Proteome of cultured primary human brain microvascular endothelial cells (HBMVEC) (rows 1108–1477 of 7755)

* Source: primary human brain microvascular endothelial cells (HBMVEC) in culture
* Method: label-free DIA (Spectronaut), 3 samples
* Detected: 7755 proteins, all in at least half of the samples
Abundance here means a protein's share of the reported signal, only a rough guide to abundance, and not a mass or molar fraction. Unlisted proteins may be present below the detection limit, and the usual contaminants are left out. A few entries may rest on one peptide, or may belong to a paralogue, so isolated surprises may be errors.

Actin-related protein 2/3 complex subunit 5-like protein (ARPC5L): 0.014%; COP9 signalosome complex subunit 4 (COPS4): 0.014%; NEDD4 family-interacting protein 1 (NDFIP1): 0.014%; Glutathione S-transferase 3, mitochondrial (MGST3): 0.014%; Septin-9 (SEPTIN9): 0.014%; ATP synthase peripheral stalk subunit F6, mitochondrial (ATP5PF): 0.014%; Transmembrane 9 superfamily member 2 (TM9SF2): 0.014%; Copper transport protein ATOX1 (ATOX1): 0.014%; Annexin A7 (ANXA7): 0.014%; Multiple coagulation factor deficiency protein 2 (MCFD2): 0.014%; Integrator complex subunit 10 (INTS10): 0.014%; Dolichol-phosphate mannosyltransferase subunit 1 (DPM1): 0.014%; Rab GDP dissociation inhibitor alpha (GDI1): 0.014%; Histone deacetylase 1 (HDAC1): 0.014%; NADH dehydrogenase [ubiquinone] iron-sulfur protein 3, mitochondrial (NDUFS3): 0.014%; Amyloid-beta precursor protein (APP): 0.014%; Coiled-coil domain-containing protein 124 (CCDC124): 0.014%.
BUB3-interacting and GLEBS motif-containing protein ZNF207 (ZNF207): 0.014%; Fatty acid CoA ligase Acsl3 (ACSL3): 0.014%; Alpha-parvin (PARVA): 0.014%; Protein dpy-30 homolog (DPY30): 0.014%; Cytoplasmic dynein 1 intermediate chain 2 (DYNC1I2): 0.014%; Nuclear mitotic apparatus protein 1 (NUMA1): 0.014%; Glycylpeptide N-tetradecanoyltransferase 1 (NMT1): 0.014%; Prefoldin subunit 4 (PFDN4): 0.014%; Macrophage-capping protein (CAPG): 0.014%; Uroporphyrinogen decarboxylase (UROD): 0.014%; 26S proteasome regulatory subunit 6B (PSMC4): 0.014%; Eukaryotic translation initiation factor 4E (EIF4E): 0.014%; Prolyl 4-hydroxylase subunit alpha-1 (P4HA1): 0.014%; Apoptotic chromatin condensation inducer in the nucleus (ACIN1): 0.014%; Mitochondrial fission 1 protein (FIS1): 0.014%; Thymidylate kinase (DTYMK): 0.014%; Golgi apparatus protein 1 (GLG1): 0.014%.
Phostensin (PPP1R18): 0.014%; U1 small nuclear ribonucleoprotein C (SNRPC): 0.014%; Endophilin-B1 (SH3GLB1): 0.014%; RNA-binding protein 8A (RBM8A): 0.014%; Heterogeneous nuclear ribonucleoprotein U-like protein 2 (HNRNPUL2): 0.014%; PDZ and LIM domain protein 5 (PDLIM5): 0.014%; Xaa-Pro aminopeptidase 1 (XPNPEP1): 0.014%; Sulfide:quinone oxidoreductase, mitochondrial (SQOR): 0.014%; Acyl-CoA 6-desaturase (FADS2): 0.014%; Beta-galactosidase (GLB1): 0.014%; Palmitoyltransferase ZDHHC13 (ZDHHC13): 0.014%; Spermine synthase (SMS): 0.014%; Beta-2-syntrophin (SNTB2): 0.014%; Ras-related protein Rab-5A (RAB5A): 0.014%; Poly(U)-binding-splicing factor PUF60 (PUF60): 0.014%; Oxaloacetate tautomerase FAHD1, mitochondrial (FAHD1): 0.014%; Ubiquitin-conjugating enzyme E2 variant 2 (UBE2V2): 0.014%.
Thioredoxin domain-containing protein 12 (TXNDC12): 0.014%; Glutaminase kidney isoform, mitochondrial (GLS): 0.014%; Peptidyl-prolyl cis-trans isomerase NIMA-interacting 4 (PIN4): 0.014%; Trifunctional purine biosynthetic protein adenosine-3 (GART): 0.014%; Translocon-associated protein subunit gamma (SSR3): 0.014%; Golgi SNAP receptor complex member 2 (GOSR2): 0.014%; Four and a half LIM domains protein 2 (FHL2): 0.014%; Presequence protease, mitochondrial (PITRM1): 0.014%; Eukaryotic translation initiation factor 3 subunit L (EIF3L): 0.014%; Eukaryotic translation initiation factor 5B (EIF5B): 0.014%; cAMP-dependent protein kinase type II-alpha regulatory subunit (PRKAR2A): 0.014%; Phospholipase A-2-activating protein (PLAA): 0.014%; Amino acid transporter heavy chain SLC3A2 (SLC3A2): 0.014%; cAMP-dependent protein kinase type I-alpha regulatory subunit (PRKAR1A): 0.014%; LIM and senescent cell antigen-like-containing domain protein 1 (LIMS1): 0.014%; Protein CutA (CUTA): 0.014%; Mitogen-activated protein kinase 3 (MAPK3): 0.013%.
Non-histone chromosomal protein HMG-14 (HMGN1): 0.013%; Tyrosine-protein kinase Yes (YES1): 0.013%; Aminopeptidase B (RNPEP): 0.013%; ATP-binding cassette sub-family F member 1 (ABCF1): 0.013%; AP-3 complex subunit sigma-1 (AP3S1): 0.013%; E3 ubiquitin-protein ligase HUWE1 (HUWE1): 0.013%; 4-trimethylaminobutyraldehyde dehydrogenase (ALDH9A1): 0.013%; Guanine nucleotide-binding protein G(s) subunit alpha isoforms short (GNAS): 0.013%; N-acetylglucosamine-6-sulfatase (GNS): 0.013%; Tyrosine-protein phosphatase non-receptor type 1 (PTPN1): 0.013%; NADH dehydrogenase [ubiquinone] 1 alpha subcomplex subunit 10, mitochondrial (NDUFA10): 0.013%; DNA replication licensing factor MCM6 (MCM6): 0.013%; Saccharopine dehydrogenase-like oxidoreductase (SCCPDH): 0.013%; AP-1 complex subunit beta-1 (AP1B1): 0.013%; Importin-7 (IPO7): 0.013%; Cofilin-2 (CFL2): 0.013%; Apolipoprotein L4 (APOL4): 0.013%.
Elongin-C (ELOC): 0.013%; Kinectin (KTN1): 0.013%; RNA cytosine C(5)-methyltransferase NSUN2 (NSUN2): 0.013%; Succinate--CoA ligase [ADP/GDP-forming] subunit alpha, mitochondrial (SUCLG1): 0.013%; Sodium/potassium-transporting ATPase subunit beta-1 (ATP1B1): 0.013%; Acetyl-CoA acetyltransferase, cytosolic (ACAT2): 0.013%; Eukaryotic translation initiation factor 4E-binding protein 1 (EIF4EBP1): 0.013%; Delta(24)-sterol reductase (DHCR24): 0.013%; NAD-dependent malic enzyme, mitochondrial (ME2): 0.013%; Serine/threonine-protein kinase PAK 2 (PAK2): 0.013%; GTP:AMP phosphotransferase AK3, mitochondrial (AK3): 0.013%; Proteasome activator complex subunit 2 (PSME2): 0.013%; Lipoma-preferred partner (LPP): 0.013%; Proline-rich protein 14 (PRR14): 0.013%; Ataxin-2-like protein (ATXN2L): 0.013%; Pre-mRNA-processing factor 40 homolog A (PRPF40A): 0.013%; Oligoribonuclease, mitochondrial (REXO2): 0.013%.
NADH dehydrogenase [ubiquinone] 1 beta subcomplex subunit 10 (NDUFB10): 0.013%; Proteasomal ubiquitin receptor ADRM1 (ADRM1): 0.013%; ADP-ribosylation factor-like protein 3 (ARL3): 0.013%; Dynamin-1 (DNM1): 0.013%; Endonuclease domain-containing 1 protein (ENDOD1): 0.013%; Adenylosuccinate lyase (ADSL): 0.013%; Copine-1 (CPNE1): 0.013%; Eukaryotic translation initiation factor 3 subunit H (EIF3H): 0.013%; Syntenin-1 (SDCBP): 0.013%; Integrator complex subunit 1 (INTS1): 0.013%; Chaperone Ric-8A (RIC8A): 0.013%; Eukaryotic translation initiation factor 1A, Y-chromosomal (EIF1AY): 0.013%; RNA-binding protein 4 (RBM4): 0.013%; Small COPII coat GTPase SAR1A (SAR1A): 0.013%; Cytochrome c (CYCS): 0.013%; Protein RER1 (RER1): 0.013%; Protein FAM3C (FAM3C): 0.013%.
mRNA turnover protein 4 homolog (MRTO4): 0.013%; PDZ and LIM domain protein 4 (PDLIM4): 0.013%; Cytotoxic granule associated RNA binding protein TIA1 (TIA1): 0.013%; Adipogenesis regulatory factor (ADIRF): 0.013%; C2 domain-containing protein 5 (C2CD5): 0.013%; Aflatoxin B1 aldehyde reductase member 2 (AKR7A2): 0.013%; Nicastrin (NCSTN): 0.013%; Integrin alpha-V (ITGAV): 0.013%; Glutamate--cysteine ligase regulatory subunit (GCLM): 0.013%; Glutamine--fructose-6-phosphate aminotransferase [isomerizing] 1 (GFPT1): 0.013%; Lysosomal acid glucosylceramidase (GBA1): 0.013%; ATP-dependent RNA helicase DDX42 (DDX42): 0.013%; U6 snRNA-associated Sm-like protein LSm2 (LSM2): 0.013%; Cytoplasmic dynein 1 light intermediate chain 1 (DYNC1LI1): 0.013%; Rho guanine nucleotide exchange factor 1 (ARHGEF1): 0.013%; Protein AHNAK2 (AHNAK2): 0.013%; Putative hydrolase DDAH2 (DDAH2): 0.013%.
Leucine-rich repeat-containing protein 47 (LRRC47): 0.013%; Uncharacterized protein C14orf119 (C14orf119): 0.013%; Annexin A3 (ANXA3): 0.013%; TATA-binding protein-associated factor 2N (TAF15): 0.012%; Protein RCC2 (RCC2): 0.012%; Probable ATP-dependent RNA helicase DDX10 (DDX10): 0.012%; NudC domain-containing protein 1 (NUDCD1): 0.012%; Kanadaptin (SLC4A1AP): 0.012%; Serine/threonine-protein phosphatase PGAM5, mitochondrial (PGAM5): 0.012%; Ras-related protein Rap-1A (RAP1A): 0.012%; Protein phosphatase 1G (PPM1G): 0.012%; Serine/threonine-protein kinase 26 (STK26): 0.012%; V-type proton ATPase subunit G 1 (ATP6V1G1): 0.012%; 5'-3' exonuclease PLD3 (PLD3): 0.012%; Glyoxalase domain-containing protein 4 (GLOD4): 0.012%; NADH dehydrogenase [ubiquinone] 1 beta subcomplex subunit 9 (NDUFB9): 0.012%; Oxysterol-binding protein 1 (OSBP): 0.012%.
Delta(14)-sterol reductase LBR (LBR): 0.012%; 7-dehydrocholesterol reductase (DHCR7): 0.012%; Palmdelphin (PALMD): 0.012%; COP9 signalosome complex subunit 8 (COPS8): 0.012%; Paxillin (PXN): 0.012%; Signal peptidase complex subunit 1 (SPCS1): 0.012%; Peptidyl-prolyl cis-trans isomerase FKBP10 (FKBP10): 0.012%; Epithelial membrane protein 3 (EMP3): 0.012%; Matrix-remodeling-associated protein 7 (MXRA7): 0.012%; RNA-binding motif, single-stranded-interacting protein 1 (RBMS1): 0.012%; Chromobox protein homolog 1 (CBX1): 0.012%; Guanine nucleotide-binding protein subunit alpha-11 (GNA11): 0.012%; Laminin subunit gamma-1 (LAMC1): 0.012%; Elongation factor G, mitochondrial (GFM1): 0.012%; Polyadenylate-binding protein-interacting protein 1 (PAIP1): 0.012%; Gasdermin-D (GSDMD): 0.012%; Histone deacetylase complex subunit SAP18 (SAP18): 0.012%.
ER membrane protein complex subunit 1 (EMC1): 0.012%; eIF5-mimic protein 1 (BZW2): 0.012%; Plasminogen activator inhibitor 1 (SERPINE1): 0.012%; Mitochondrial import inner membrane translocase subunit TIM44 (TIMM44): 0.012%; Kinesin light chain 1 (KLC1): 0.012%; Aminoacyl tRNA synthase complex-interacting multifunctional protein 2 (AIMP2): 0.012%; Long-chain-fatty-acid--CoA ligase 4 (ACSL4): 0.012%; Transmembrane emp24 domain-containing protein 5 (TMED5): 0.012%; 26S proteasome non-ATPase regulatory subunit 9 (PSMD9): 0.012%; ATP-dependent RNA helicase DDX18 (DDX18): 0.012%; Vesicle-associated membrane protein-associated protein B/C (VAPB): 0.012%; Glutaredoxin-related protein 5, mitochondrial (GLRX5): 0.012%; Lysine--tRNA ligase (KARS1): 0.012%; Utrophin (UTRN): 0.012%; Leukotriene A-4 hydrolase (LTA4H): 0.012%; Neutral cholesterol ester hydrolase 1 (NCEH1): 0.012%; Flotillin-1 (FLOT1): 0.012%.
Inorganic pyrophosphatase 2, mitochondrial (PPA2): 0.012%; Nuclear receptor-binding protein (NRBP1): 0.012%; Isochorismatase domain-containing protein 1 (ISOC1): 0.012%; Copine-8 (CPNE8): 0.012%; Ubiquitin carboxyl-terminal hydrolase 7 (USP7): 0.012%; DNA replication licensing factor MCM3 (MCM3): 0.012%; Very-long-chain enoyl-CoA reductase (TECR): 0.012%; Ornithine aminotransferase, mitochondrial (OAT): 0.012%; Sorting nexin-6 (SNX6): 0.012%; Enoyl-CoA delta isomerase 2 (ECI2): 0.012%; ATP-dependent 6-phosphofructokinase, liver type (PFKL): 0.012%; Aldo-keto reductase family 1 member A1 (AKR1A1): 0.012%; Serine/arginine-rich splicing factor 6 (SRSF6): 0.012%; Thioredoxin domain-containing protein 9 (TXNDC9): 0.012%; PDZ domain-containing protein GIPC2 (GIPC2): 0.012%; Prefoldin subunit 5 (PFDN5): 0.012%; U4/U6 small nuclear ribonucleoprotein Prp4 (PRPF4): 0.012%.
Endothelial cell-selective adhesion molecule (ESAM): 0.012%; PRKC apoptosis WT1 regulator protein (PAWR): 0.012%; Signal peptidase complex subunit 2 (SPCS2): 0.012%; Squalene synthase (FDFT1): 0.012%; Dedicator of cytokinesis protein 9 (DOCK9): 0.012%; Methylosome protein WDR77 (WDR77): 0.012%; Splicing factor 3B subunit 6 (SF3B6): 0.012%; RNA-binding protein 12 (RBM12): 0.012%; Nuclear pore complex protein Nup205 (NUP205): 0.012%; Interferon-induced, double-stranded RNA-activated protein kinase (EIF2AK2): 0.012%; Prostaglandin reductase 1 (PTGR1): 0.012%; UTP--glucose-1-phosphate uridylyltransferase (UGP2): 0.012%; Alpha-aminoadipic semialdehyde dehydrogenase (ALDH7A1): 0.012%; MYG1 exonuclease (MYG1): 0.012%; Retinal dehydrogenase 2 (ALDH1A2): 0.012%; Acyl-protein thioesterase 1 (LYPLA1): 0.011%; Transmembrane protein 214 (TMEM214): 0.011%.
NK-tumor recognition protein (NKTR): 0.011%; Ubiquitin recognition factor in ER-associated degradation protein 1 (UFD1): 0.011%; Peptidyl-prolyl cis-trans isomerase NIMA-interacting 1 (PIN1): 0.011%; Ubiquitin-conjugating enzyme E2 R2 (UBE2R2): 0.011%; Nuclear cap-binding protein subunit 1 (NCBP1): 0.011%; Nitric oxide synthase-interacting protein (NOSIP): 0.011%; Translocator protein (TSPO): 0.011%; Thimet oligopeptidase (THOP1): 0.011%; Dynamin-1-like protein (DNM1L): 0.011%; Aldehyde dehydrogenase family 3 member A2 (ALDH3A2): 0.011%; Fructose-2,6-bisphosphatase TIGAR (TIGAR): 0.011%; NAD(P) transhydrogenase, mitochondrial (NNT): 0.011%; Protein YIPF5 (YIPF5): 0.011%; E3 ubiquitin-protein ligase AMFR (AMFR): 0.011%; Tropomodulin-3 (TMOD3): 0.011%; Glycerol-3-phosphate phosphatase (PGP): 0.011%; Ankyrin repeat and sterile alpha motif domain-containing protein 1B (ANKS1B): 0.011%.
Hydroxysteroid dehydrogenase-like protein 2 (HSDL2): 0.011%; Ribosome biogenesis protein BOP1 (BOP1): 0.011%; Protein O-glucosyltransferase 2 (POGLUT2): 0.011%; Mitochondrial-processing peptidase subunit alpha (PMPCA): 0.011%; Dynein light chain 2, cytoplasmic (DYNLL2): 0.011%; DNA replication licensing factor MCM2 (MCM2): 0.011%; Ferritin heavy chain (FTH1): 0.011%; Probable ATP-dependent RNA helicase DDX6 (DDX6): 0.011%; Acyl carrier protein, mitochondrial (NDUFAB1): 0.011%; Double-stranded RNA-specific adenosine deaminase (ADAR): 0.011%; Protein cholesin (CHLSN): 0.011%; Supervillin (SVIL): 0.011%; Large ribosomal subunit protein P1 (RPLP1): 0.011%; Protein bicaudal D homolog 1 (BICD1): 0.011%; Phosphatidylserine synthase 1 (PTDSS1): 0.011%; Inactive C-alpha-formylglycine-generating enzyme 2 (SUMF2): 0.011%; Integrin beta-3 (ITGB3): 0.011%.
DNA replication licensing factor MCM4 (MCM4): 0.011%; Mitochondrial import receptor subunit TOM22 homolog (TOMM22): 0.011%; 1-phosphatidylinositol 4,5-bisphosphate phosphodiesterase beta-3 (PLCB3): 0.011%; Myosin-11 (MYH11): 0.011%; Cytoskeleton-associated protein 5 (CKAP5): 0.011%; Protein MEMO1 (MEMO1): 0.011%; COP9 signalosome complex subunit 3 (COPS3): 0.011%; Nucleobindin-1 (NUCB1): 0.011%; Cytochrome c oxidase subunit 7C, mitochondrial (COX7C): 0.011%; BOS complex subunit NCLN (NCLN): 0.011%; Aspartyl/asparaginyl beta-hydroxylase (ASPH): 0.011%; Ribonucleoside-diphosphate reductase subunit M2 (RRM2): 0.011%; pre-rRNA 2'-O-ribose RNA methyltransferase FTSJ3 (FTSJ3): 0.011%; Pyridoxal-dependent decarboxylase domain-containing protein 1 (PDXDC1): 0.011%; Twinfilin-2 (TWF2): 0.011%; Tripeptidyl-peptidase 2 (TPP2): 0.011%; Glycogen phosphorylase, brain form (PYGB): 0.011%.
CD166 antigen (ALCAM): 0.011%; AP-3 complex subunit beta-1 (AP3B1): 0.011%; Malignant T-cell-amplified sequence 1 (MCTS1): 0.011%; Disintegrin and metalloproteinase domain-containing protein 10 (ADAM10): 0.011%; Proteasome subunit beta type-7 (PSMB7): 0.011%; Transcription factor p65 (RELA): 0.011%; H/ACA ribonucleoprotein complex subunit 1 (GAR1): 0.011%; Crk-like protein (CRKL): 0.011%; NADH dehydrogenase [ubiquinone] 1 alpha subcomplex subunit 8 (NDUFA8): 0.011%; Dihydrolipoyllysine-residue acetyltransferase component of pyruvate dehydrogenase complex, mitochondrial (DLAT): 0.011%; Transmembrane 9 superfamily member 3 (TM9SF3): 0.011%; Elongin-B (ELOB): 0.011%; NBAS subunit of NRZ tethering complex (NBAS): 0.011%; Nck-associated protein 1 (NCKAP1): 0.011%; Septin-8 (SEPTIN8): 0.011%; Signal recognition particle receptor subunit alpha (SRPRA): 0.011%; Wolframin (WFS1): 0.011%.
Polypyrimidine tract-binding protein 2 (PTBP2): 0.011%; Pre-mRNA-processing factor 6 (PRPF6): 0.011%; Dynactin subunit 6 (DCTN6): 0.011%; Xaa-Pro dipeptidase (PEPD): 0.011%; Zinc finger CCCH-type antiviral protein 1 (ZC3HAV1): 0.011%; Unconventional myosin-Va (MYO5A): 0.011%; Glycogen phosphorylase, muscle form (PYGM): 0.011%; La-related protein 1 (LARP1): 0.011%; Ragulator complex protein LAMTOR5 (LAMTOR5): 0.011%; DDRGK domain-containing protein 1 (DDRGK1): 0.011%; Porimin (TMEM123): 0.011%; Inositol polyphosphate 1-phosphatase (INPP1): 0.011%; Electron transfer flavoprotein subunit alpha, mitochondrial (ETFA): 0.011%; U5 small nuclear ribonucleoprotein 40 kDa protein (SNRNP40): 0.011%; Protein BRICK1 (BRK1): 0.011%; Protein SON (SON): 0.011%; Retinaldehyde dehydrogenase 3 (ALDH1A3): 0.011%.
Monofunctional C1-tetrahydrofolate synthase, mitochondrial (MTHFD1L): 0.011%; Cytosolic Fe-S cluster assembly factor NUBP1 (NUBP1): 0.011%; Actin-like protein 6A (ACTL6A): 0.011%; Signal recognition particle subunit SRP72 (SRP72): 0.011%; Pyridoxal phosphate homeostasis protein (PLPBP): 0.011%; Protein NipSnap homolog 3A (NIPSNAP3A): 0.011%; Nuclear pore complex protein Nup107 (NUP107): 0.011%; Rho GTPase-activating protein 18 (ARHGAP18): 0.011%; E3 ubiquitin-protein ligase UBR4 (UBR4): 0.011%; Clathrin interactor 1 (CLINT1): 0.011%; Flavin reductase (NADPH) (BLVRB): 0.011%; Acidic leucine-rich nuclear phosphoprotein 32 family member E (ANP32E): 0.011%; Ubiquitin-like modifier-activating enzyme 6 (UBA6): 0.011%; Tubulin--tyrosine ligase-like protein 12 (TTLL12): 0.011%; Protein kinase C and casein kinase substrate in neurons protein 2 (PACSIN2): 0.011%; Ubiquilin-1 (UBQLN1): 0.011%; Small nuclear ribonucleoprotein E (SNRPE): 0.011%.
Density-regulated protein (DENR): 0.011%; RNA-binding motif, single-stranded-interacting protein 2 (RBMS2): 0.011%; Exportin-1 (XPO1): 0.011%; Cadherin-5 (CDH5): 0.011%; PRA1 family protein 2 (PRAF2): 0.011%; Pyruvate dehydrogenase E1 component subunit alpha, somatic form, mitochondrial (PDHA1): 0.011%; Ras-related protein Rab-5B (RAB5B): 0.011%; Cytoplasmic FMR1-interacting protein 1 (CYFIP1): 0.011%; Peptidyl-prolyl cis-trans isomerase FKBP4 (FKBP4): 0.011%; Serine/threonine-protein phosphatase 5 (PPP5C): 0.01%; N-acetylgalactosaminyltransferase 7 (GALNT7): 0.01%; Ragulator complex protein LAMTOR1 (LAMTOR1): 0.01%; Acylamino-acid-releasing enzyme (APEH): 0.01%; Golgi-resident adenosine 3',5'-bisphosphate 3'-phosphatase (BPNT2): 0.01%; Scaffold attachment factor B2 (SAFB2): 0.01%; Guanine nucleotide-binding protein-like 1 (GNL1): 0.01%; Metastasis-associated protein MTA2 (MTA2): 0.01%.
Na(+)/H(+) exchange regulatory cofactor NHE-RF1 (NHERF1): 0.01%; Pescadillo homolog (PES1): 0.01%; Mitochondrial antiviral-signaling protein (MAVS): 0.01%; Disabled homolog 2 (DAB2): 0.01%; Large proline-rich protein BAG6 (BAG6): 0.01%; Mapk-regulated corepressor-interacting protein 1 (MCRIP1): 0.01%; Dynamin-2 (DNM2): 0.01%; Rap1 GTPase-GDP dissociation stimulator 1 (RAP1GDS1): 0.01%; Queuosine 5'-phosphate N-glycosylase/hydrolase (QNG1): 0.01%; Mitochondrial import receptor subunit TOM34 (TOMM34): 0.01%; Mitochondrial proton/calcium exchanger protein (LETM1): 0.01%; Serine/threonine-protein phosphatase 4 catalytic subunit (PPP4C): 0.01%; Small nuclear ribonucleoprotein-associated proteins B and B' (SNRPB/SNRPN): 0.01%; Peptidyl-prolyl cis-trans isomerase FKBP5 (FKBP5): 0.01%; Prefoldin subunit 1 (PFDN1): 0.01%; Flotillin-2 (FLOT2): 0.01%; Myb-binding protein 1A (MYBBP1A): 0.01%.
Tricarboxylate transport protein, mitochondrial (SLC25A1): 0.01%; BAG family molecular chaperone regulator 2 (BAG2): 0.01%; Microtubule-associated protein RP/EB family member 2 (MAPRE2): 0.01%; Keratin, type II cytoskeletal 7 (KRT7): 0.01%; NADH dehydrogenase [ubiquinone] 1 beta subcomplex subunit 4 (NDUFB4): 0.01%; NADH-ubiquinone oxidoreductase 75 kDa subunit, mitochondrial (NDUFS1): 0.01%; Serine/arginine-rich splicing factor 11 (SRSF11): 0.01%; SUMO-activating enzyme subunit 2 (UBA2): 0.01%; Actin, cytoplasmic 1 (ACTB): 0.01%; Caveolin-2 (CAV2): 0.01%; RNA-binding protein FXR1 (FXR1): 0.01%; Cell division cycle 5-like protein (CDC5L): 0.01%; UBX domain-containing protein 1 (UBXN1): 0.01%.